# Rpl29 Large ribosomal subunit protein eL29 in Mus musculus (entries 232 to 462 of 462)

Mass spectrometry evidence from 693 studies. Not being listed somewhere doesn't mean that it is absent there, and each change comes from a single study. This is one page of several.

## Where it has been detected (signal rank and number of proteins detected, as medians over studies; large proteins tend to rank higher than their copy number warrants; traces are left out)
subcutaneous adipose tissue: rank 1800 of 6200 (2 studies, 1700 to 1900)
C2C12 myoblasts: rank 940 of 1700 (1 study)
kidney cortex: rank 970 of 1800 (1 study)
pericytes: rank 1700 of 5000 (1 study)
primary hepatocytes: rank 1700 of 4900 (2 studies, 980 to 2400)
liver sinusoidal endothelial cells: rank 1900 of 6500 (1 study)
blood plasma: rank 1200 of 2400 (1 study)
hypothalamus: rank 2000 of 6700 (4 studies, 1000 to 2500)
brain: rank 1800 of 5500 (30 studies, middle half 1200 to 2200)
peritoneal exudate cells: rank 1700 of 4700 (1 study)
cerebral cortex: rank 1700 of 5000 (11 studies, middle half 1100 to 2200)
activated splenocytes: rank 1800 of 5000 (1 study)
C2C12 myotubes: rank 1500 of 3800 (3 studies, 500 to 1700)
ML-1 cells: rank 2100 of 7000 (1 study)
tendon: rank 1500 of 3600 (1 study)
abscess interface (Mus musculus with Staphylococcus aureus): rank 1200 of 2200 (1 study)
prefrontal cortex: rank 2000 of 6200 (3 studies, 1100 to 3500)
pancreatic ductal adenocarcinoma xenograft (Homo sapiens with Mus musculus): rank 1300 of 2800 (1 study)
forebrain: rank 1800 of 4700 (2 studies, 1200 to 2300)
alveolar type 2 cells: rank 1600 of 3700 (1 study)
spleen T cells: rank 1500 of 3300 (1 study)
subcutaneous white adipose tissue: rank 2200 of 6900 (2 studies, 1500 to 2800)
sciatic nerve: rank 2100 of 6400 (5 studies, 880 to 3100)
epididymal white adipose tissue: rank 1800 of 4800 (5 studies, 230 to 3600)
cortical cultures (Mus musculus with Human alphaherpesvirus 1): rank 1700 of 4100 (1 study)
frontal cortex: rank 2000 of 5400 (2 studies, 1900 to 2200)
hippocampus: rank 1800 of 4400 (30 studies, middle half 1300 to 2300)
lung neutrophils: rank 1800 of 4000 (2 studies, 1300 to 2200)
kidney abscess (Mus musculus with Staphylococcus aureus): rank 1300 of 2100 (1 study)
adipose tissue: rank 2300 of 6500 (1 study)
cecal contents (microbial community with Mus musculus): rank 1200 of 1800 (1 study)
cortical cultures: rank 1900 of 4200 (1 study)
NCU10K cells: rank 1700 of 3600 (1 study)
muscle satellite cells: rank 1500 of 2700 (1 study)
urine: rank 1300 of 2000 (1 study)
podocytes: rank 1800 of 3500 (1 study)
striatum: rank 2100 of 4700 (9 studies, middle half 750 to 2200)
liver endothelial cells: rank 2000 of 4100 (1 study)
cortex: rank 2000 of 4200 (1 study)
peritoneal mast cells: rank 2100 of 4700 (1 study)
pluripotent stem cells: rank 2700 of 7000 (1 study)
thalamus: rank 3000 of 8800 (1 study)
neocortex: rank 2300 of 5100 (1 study)
hippocampal graft (Homo sapiens with Mus musculus): rank 2900 of 7600 (1 study)
skin fibroblasts: rank 2500 of 5400 (1 study)
nucleus pulposus: rank 2300 of 4300 (1 study)
full-grown oocytes: rank 2000 of 3400 (1 study)
diaphragm: rank 2700 of 6100 (1 study)
ventral tegmental area: rank 2000 of 3200 (1 study)
cortico-hippocampal neurons: rank 2300 of 3800 (1 study)
pancreatic cancer organoids: rank 2700 of 5100 (1 study)
astrocytes: rank 3400 of 6800 (2 studies, 3200 to 3600)
pelvis: rank 3300 of 6100 (1 study)
forearm bone: rank 3400 of 6400 (1 study)
iKras PDAC cells: rank 3100 of 5100 (1 study)
femur: rank 3800 of 6200 (1 study)
glomeruli: rank 5300 of 9700 (1 study)
lung fibroblasts: rank 4700 of 7100 (1 study)
mammary xenograft tumor (Homo sapiens with Mus musculus): rank 5500 of 8100 (1 study)

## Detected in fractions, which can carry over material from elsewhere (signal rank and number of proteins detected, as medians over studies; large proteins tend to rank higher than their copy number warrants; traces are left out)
stem cells, chromatin: rank 53 of 4300 (1 study)
kidney, ribosomes: rank 24 of 310 (1 study)
iKras PDAC cells, RNA-bound proteins (OOPS interface): rank 72 of 2200 (1 study)
embryonic stem cells, ribosome-associated proteins: rank 45 of 730 (1 study)
embryonic tissues, ribosomes: rank 42 of 570 (1 study)
neocortex, polysomes: rank 80 of 2000 (1 study)
cytotoxic T cells, culture medium: rank 60 of 1000 (1 study)
forebrain, ribosome-enriched fraction: rank 41 of 400 (1 study)
neocortex, 80S ribosomes: rank 110 of 2200 (1 study)
pancreas, peptide fraction (molecular weight cut-off filtrate): rank 52 of 510 (1 study)
mesothelial cells, cytosol: rank 160 of 4200 (1 study)
hepatic stellate cells, cytosol: rank 140 of 3100 (1 study)
embryonic stem cells, ribosome pellet: rank 74 of 730 (1 study)
small intestinal epithelial cells, cytosol: rank 200 of 4900 (1 study)
GT1-7 cells, light organelle pellet: rank 170 of 3500 (1 study)
embryonic stem cells, mitotic chromosomes: rank 160 of 3100 (1 study)
liver, nuclear extract: rank 240 of 6500 (1 study)
brain, ribosomes: rank 58 of 340 (1 study)
inferior colliculus, synaptosome-enriched P2 fraction: rank 220 of 4700 (1 study)
pluripotent stem cells, chromatin: rank 270 of 5600 (1 study)
GT1-7 cells, mitochondria: rank 220 of 3400 (1 study)
bone marrow-derived dendritic cells, phagosomes: rank 180 of 2300 (1 study)
mesothelial cells, membranes: rank 290 of 6000 (1 study)
iKras PDAC cells, OOPS organic phase: rank 210 of 2600 (1 study)
Engelbreth-Holm-Swarm sarcoma, extracellular matrix: rank 170 of 1600 (1 study)
thymus, ribosomes: rank 68 of 230 (1 study)
RAW264.7 cells, exosomes: rank 130 of 790 (1 study)
C2C12 cells, cytoplasm: rank 400 of 6900 (1 study)
dental epithelium, nucleus: rank 220 of 2000 (1 study)
liver, post-nuclear supernatant: rank 310 of 3800 (1 study)
cortical neuron soma, soma: rank 410 of 5800 (1 study)
bone marrow, cytoplasm: rank 470 of 7300 (1 study)
pachytene/diplotene/diakinesis spermatocytes, chromatin: rank 250 of 2000 (1 study)
cerebral cortex, cytosol: rank 510 of 8200 (1 study)
small intestinal epithelial cells, membranes: rank 470 of 6400 (1 study)
testis, 80S ribosomes: rank 220 of 1400 (1 study)
cerebral cortex, synaptosomes: rank 410 of 4100 (2 studies, 18 to 790)
liver, membranes: rank 380 of 3500 (1 study)
cancer-associated fibroblasts, culture medium: rank 370 of 3400 (1 study)
MH-S cells, extracellular vesicles: rank 420 of 4300 (1 study)
brain, RNA-bound proteins (XRNAX): rank 170 of 670 (1 study)
C2C12 cells, nucleus: rank 520 of 5800 (1 study)
tail tendon, high salt/SDS extract: rank 250 of 1100 (1 study)
brown adipocytes, mitochondria: rank 420 of 3200 (1 study)
hippocampus, cytosol: rank 660 of 7800 (1 study)
embryonic stem cells, nucleus: rank 560 of 5400 (2 studies, 370 to 740)
kidney, nuclear extract: rank 650 of 7200 (1 study)
embryonic stem cells, cytosol: rank 490 of 3300 (1 study)
brain, pericentric heterochromatin: rank 460 of 2800 (1 study)
bone marrow, membranes: rank 810 of 8500 (1 study)
Neuro-2a cells, soluble fraction: rank 310 of 1300 (1 study)
J774 macrophages, light membranes: rank 500 of 3100 (1 study)
hippocampus, synaptosomes: rank 810 of 8100 (1 study)
cortical neurons, membranes: rank 420 of 2100 (1 study)
C2C12 myotubes, culture medium: rank 320 of 1200 (1 study)
bone marrow neutrophils, neutrophil extracellular traps: rank 640 of 4600 (1 study)
lung, nuclear extract: rank 810 of 7400 (1 study)
liver, nucleus: rank 500 of 2800 (1 study)
embryonic stem cells, acid-extracted histones: rank 330 of 1200 (1 study)
cerebral cortex, synaptic fraction: rank 400 of 1700 (1 study)
MC3T3-E1 cells, matrix vesicles: rank 400 of 1600 (1 study)
embryonic stem cells, chromatin: rank 760 of 5400 (2 studies, 430 to 1100)
hepatic stellate cells, membranes: rank 700 of 3900 (1 study)
forebrain excitatory neurons, nucleus: rank 530 of 2100 (1 study)
heart, membranes: rank 590 of 2700 (1 study)
E0771 LM2 cells, plasma membrane: rank 670 of 3300 (1 study)
leptotene/zygotene spermatocytes, chromatin: rank 490 of 1700 (1 study)
liver, mitochondria: rank 600 of 2400 (3 studies, 99 to 760)
pancreatic cancer cells, culture medium: rank 650 of 2800 (1 study)
spinal cord, insoluble fraction: rank 780 of 3800 (1 study)
brain, nucleus: rank 720 of 3100 (1 study)
heart, decellularized extracellular matrix: rank 700 of 2600 (1 study)
embryonic fibroblasts, membranes: rank 840 of 3700 (1 study)
retina outer nuclear layer, outer nuclear layer: rank 810 of 3200 (1 study)
brain microvessels, microvascular fragments: rank 1500 of 9100 (1 study)
heart left ventricle, soluble fraction: rank 1000 of 3800 (1 study)
gonadal white adipocytes, culture medium: rank 1400 of 6900 (1 study)
liver, cytoplasm: rank 1400 of 6600 (1 study)
striatum, synaptosomes: rank 2200 of 7800 (1 study)

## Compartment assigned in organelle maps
60s ribosomal subunit: E14TG2a cells
60S ribosome: E14TG2a cells

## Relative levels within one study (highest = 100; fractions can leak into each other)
glomerular endothelial cells 100, mesangial cells 62, podocytes 35
blastocyst 100, morula 69, 8-cell embryo 47, late 1-cell embryo 39, down to late 2-cell embryo 23
skeletal muscle 100, muscle-tendon junction 69, tendon 40
liver 100, kidney 55, brain 34
dorsal root ganglion 100, paw skin 75, sciatic nerve 44, dorsal spinal cord 31
fractions of neural stem cells: cytosol 100, whole 58, nucleus 23
fractions of 4T1 cells: small extracellular vesicles 100, 2800 g pellet 98, large extracellular vesicles 39, blebbisomes 1, down to motile vesicles 1

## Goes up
8-cell embryo vs 4-cell embryo [mouse oocytes and preimplantation embryos]: 1.7× (n=3)
LPS + IL-4 stimulation vs naive [primary B cells from mouse lymph nodes, activated in culture]: 1.7× (n=3)
anti-CD40 (40 h) vs naive [B cells purified from lymph nodes of adult C57BL/6 mice]: 1.6× (n=3)
anti-CD40 + IL-4 (40 h) vs naive [B cells purified from lymph nodes of adult C57BL/6 mice]: 3.6× (n=3)
anti-IgM (40 h) vs naive [B cells purified from lymph nodes of adult C57BL/6 mice]: 3× (n=3)
anti-IgM + anti-CD40 (40 h) vs naive [B cells purified from lymph nodes of adult C57BL/6 mice]: 3× (n=3); this study has 2 more such comparisons
blastocyst vs full-grown oocyte [blastocysts from C57BL/6J female x PWK/PhJ male mice, cultured in vitro from 8-cell embryos vs full-grown oocytes of C57BL/6J female mice]: 5.9× (n=2)
DSS colitis day 80 vs healthy [decellularized extracellular matrix of colon from mice]: 3.5× (n=5)
lysolecithin lesion at 7 dpi vs no injection [corpus callosum of mice]: 2.4× (n=4)
lysolecithin lesion at 14 dpi vs no injection [corpus callosum of mice]: 1.9× (n=5)
cycloheximide (9 h) vs untreated (9 h) [cultured early preimplantation embryos of mice]: 4.7× (n=2)
48 h of epiblast-like cell induction vs untreated [mouse embryonic stem cells (E14TG2a) differentiated towards epiblast-like cells]: 1.6× (n=4)
RAPIDASH eluate vs sucrose cushion pellet [ribosome-associated proteins enriched by RAPIDASH from mouse E14 embryonic stem cells vs ribosome-containing sucrose cushion pellet from mouse E14 embryonic stem cells]: 1.7× (n=3)
RDEB vs wild type, 3-4 weeks old [forepaws of mice]: 2.4× (n=3)
72 h vs 0 h [mouse embryonic stem cell-derived gastruloids]: 1.6× (n=3)
96 h vs 0 h [mouse embryonic stem cell-derived gastruloids]: 1.5× (n=3)
Bud23 knockout (Mck-Cre) vs Cre-negative littermate control [hearts of 26-day-old Bud23 fl/fl mice]: 1.8× (n=3)
heterozygous Chchd10 mutant knock-in vs wild type [heart tissue of mice]: 1.4× (n=4)
Pam3CSK4 (100 ng/mL, 6 h) vs untreated [immortalized bone-marrow-derived macrophages from mice]: 2.4× (n=3)
extracellular Kdo2-lipid A (1 ng/mL, 24 h) vs untreated [immortalized bone-marrow-derived macrophages from mice]: 1.8× (n=3)
transfected Kdo2-lipid A (1 ng/mL, 24 h) vs untreated [immortalized bone-marrow-derived macrophages from mice]: 3.9× (n=3)
Pam3CSK4 priming then transfected Kdo2-lipid A vs untreated [immortalized bone-marrow-derived macrophages from mice]: 3.4× (n=3)
Pam3CSK4 priming then transfected lipid IVa vs untreated [immortalized bone-marrow-derived macrophages from mice]: 2.5× (n=3)
LPS (6 h) vs untreated [immortalized mouse macrophages (wild type)]: 1.8× (n=3)
LPS (6 h) vs untreated, in MARCKS knockout cells [immortalized mouse macrophages with CRISPR MARCKS knockout]: 2.4× (n=3)
LPS (24 h) vs untreated, in MARCKS knockout cells [immortalized mouse macrophages with CRISPR MARCKS knockout]: 2.3× (n=3)
unilateral ureteral obstruction vs sham operation [kidney of adult mice]: 1.7× (n=5)
ischemia-reperfusion injury vs sham, both on control diet [kidney of male mice]: 2× (n=3)
IL-4 vs untreated [cultured primary mouse mast cells]: 1.6× (n=4)
IgE and IL-4 vs untreated [cultured primary mouse mast cells]: 1.7× (n=4)
IL-4 and IL-33 vs untreated [cultured primary mouse mast cells]: 1.5× (n=4)
APP NL-G-F knock-in vs wild type, 6 months old [CD11b-positive microglia isolated from cerebrum of mice]: 1.6× (n=3)
24 h activation with anti-CD3/CD28 vs resting, young mice [naive CD4+ T cells purified from spleens of mice]: 1.8× (n=3)
round spermatids vs late diplotene spermatocytes [sorted male germ cells from mouse testis]: 2.9× (n=3)
early diplotene vs late pachytene spermatocytes [sorted male germ cells from mouse testis]: 3× (n=3)
cold (5 °C) vs thermoneutral (30 °C), 3 weeks [subcutaneous white adipose tissue of male C57BL/6J mice]: 1.6× (n=5)
corneal abrasion (18 h) vs basal, in Pax6+/+ mice [tears of adult female mice]: 2.1× (n=5)

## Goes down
Myc knockout vs control [splenic follicular B cells from mice, sorted and activated in culture with anti-IgM and IL-4 for 24 h]: 1.5× (n=3)
activated vs naive [primary B cells from mouse lymph nodes]: 4.6× (n=3)
C. rodentium-attached vs non-attached cells, wild-type infection at 6 dpi [EpCAM+ colonic epithelial cells sorted from distal colon of C57BL/6 mice]: 1.4× (n=3)
C. rodentium-attached vs non-attached cells, CRM12 infection at 6 dpi [EpCAM+ colonic epithelial cells sorted from distal colon of C57BL/6 mice]: 1.4× (n=3)
CYLD-deficient vs wild-type, day 3 of reprogramming [mouse embryonic fibroblasts and early iPSC colonies during reprogramming with Yamanaka factors]: 1.8× (n=3)
CYLD-deficient vs wild-type, day 4 of reprogramming [mouse embryonic fibroblasts and early iPSC colonies during reprogramming with Yamanaka factors]: 1.8× (n=3)
48 h vs 0 h [mouse embryonic stem cell-derived gastruloids]: 2.2× (n=3)
high-fat diet-induced obesity vs chow-fed control [inguinal white adipose tissue of adult male C57BL/6J mice]: 1.9× (n=5)
ischemia-reperfusion injury vs sham, both on methionine-deprived diet [kidney of male mice]: 1.5× (n=3)
methionine-deprived diet vs control diet, both after ischemia-reperfusion injury [kidney of male mice]: 2× (n=3)
postnatal day 30 vs postnatal day 1, wild type [whole lenses of postnatal day 30 C57BL/6J mice vs whole lenses of postnatal day 1 C57BL/6J mice]: 1.4× (n=3)
Western diet with sugar water vs low-fat control diet [liver of adult male B6129SF1/J mice]: 4.7× (n=10)
high-fat diet vs low-fat diet [liver of mice]: 1.8× (n=5)
high-fat diet vs normal chow diet [liver of mice]: 1.5× (n=8)
lorlatinib vs DMSO [mouse lung tumor-derived cells expressing Eml4-Alk variant 3]: 2.2× (n=4)
day 21 vs day 7 of osteogenic differentiation [matrix vesicles isolated from extracellular matrix of MC3T3-E1 mouse osteoblast cultures]: 6.8× (n=3)
osmotic stress (sucrose 450 mosm/L, 24 h) vs control medium, both Bpgm knockdown [mouse embryonic fibroblast (MEF) cells]: 1.9× (n=5)
24 h 2D culture of primary hepatocytes vs whole liver [primary hepatocytes isolated from liver of adult male C57BL/6NTac mice and 2D-cultured vs liver of adult male C57BL/6NTac mice]: 3.2× (n=8)
Psmb7 knockout vs ROSA control knockout, both stimulated with LPS [RAW264.7-Dox-Cas9 mouse macrophage cells with Cas9 induced by doxycycline]: 2.1× (n=3)

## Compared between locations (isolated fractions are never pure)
MoVes vs small EVs [extracellular vesicles from mouse 4T1 breast cancer cells]: 70× lower (n=3)
MoVes vs large EVs [extracellular vesicles from mouse 4T1 breast cancer cells]: 35× lower (n=3)
brain capillary fraction vs whole brain lysate [Mus musculus]: 1.6× higher (n=4)
dorsal spinal cord vs dorsal root ganglia [Mus musculus]: 3× lower (n=6)
villi vs crypts, both pair-fed [Mus musculus]: 1.9× lower (n=7)
kidney vs brain [Mus musculus]: 1.6× higher (n=2)
kidney vs liver, ZT4 [Mus musculus nuclear extract]: 2.8× lower (n=3)
kidney vs liver, ZT7 [Mus musculus nuclear extract]: 2.8× lower (n=3)
kidney vs liver, ZT10 [Mus musculus nuclear extract]: 3.6× lower (n=3)
left atrium vs left ventricle [heart tissue of mice]: 1.7× lower (n=3)
liver vs kidney [Mus musculus]: 1.5× higher (n=4)
liver vs brain [Mus musculus]: 2.9× higher (n=2)
lung vs liver, ZT7 [Mus musculus nuclear extract]: 7.1× lower (n=3)
lung vs liver, ZT10 [Mus musculus nuclear extract]: 4.5× lower (n=3)
nucleus vs whole cell input [mouse neural stem cells]: 2.5× lower (n=4)
nucleus vs cytosol [mouse neural stem cells]: 4.5× lower (n=4)
podocytes vs endothelial cells [Mus musculus]: 2.7× lower (n=5)
right atrium vs right ventricle [heart tissue of mice]: 1.7× lower (n=3)
TIS vs parental cell lysate [Mus musculus T-cell blasts]: quantified only in CD8 T cells (n=3)
exosomes vs parental cell lysate [Mus musculus T-cell blasts]: 3× lower (n=3)
tendon vs central muscle [soleus muscle of mice, dissected into parts]: 2.4× lower (n=4)
tendon vs muscle-tendon junction [soleus muscle of mice, dissected into parts]: 1.9× lower (n=4)

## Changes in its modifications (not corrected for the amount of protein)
S138 phosphorylation (P47915): EPO vs untreated, wild-type JAK2 [mouse Ba/F3 pro-B cells expressing JAK2]: 2.2× higher (n=4)
S138 phosphorylation (P47915): ruxolitinib and EPO vs EPO alone, wild-type JAK2 [mouse Ba/F3 pro-B cells expressing JAK2]: 3.1× lower (n=4)
S138 phosphorylation (P47915): Ybx1 shRNA knockdown vs non-targeting shRNA [mouse Ba/F3 pro-B cells expressing JAK2 V617F]: 1.9× lower (n=4)
S138 phosphorylation (P47915): 72 h of epiblast-like cell induction vs untreated [mouse embryonic stem cells (E14TG2a) differentiated towards epiblast-like cells]: 6.1× higher (n=4)
S138 phosphorylation (P47915): 4OHT induction of cRAF-ErT2 (2 h) vs non-induced, both with DMSO [Erk1-knockout, Erk2-null mouse embryonic stem cells expressing analogue-sensitive Erk2 Q103A and inducible cRAF-ErT2]: 1.9× lower (n=3)
S31 phosphorylation (P47915): day 3 vs day 1 after plating, Erk1 R84H [mouse NIH3T3 cell clones stably expressing human Erk1]: 4.5× lower (n=3)